Title: Mesocricetus auratus Gba – Glucosylceramidase [A0A1U7R3D6]

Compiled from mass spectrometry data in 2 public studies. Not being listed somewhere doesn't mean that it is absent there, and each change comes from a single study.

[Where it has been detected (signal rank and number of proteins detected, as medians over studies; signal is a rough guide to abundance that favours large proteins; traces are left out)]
- BHK-21 cells: rank 1600 of 7000 (1 study)
- inferior colliculus: rank 2100 of 5000 (1 study)

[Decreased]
- 4 °C cold exposure vs 37 °C — hamster BHK-21 fibroblast cells — 1.6-fold (n=4)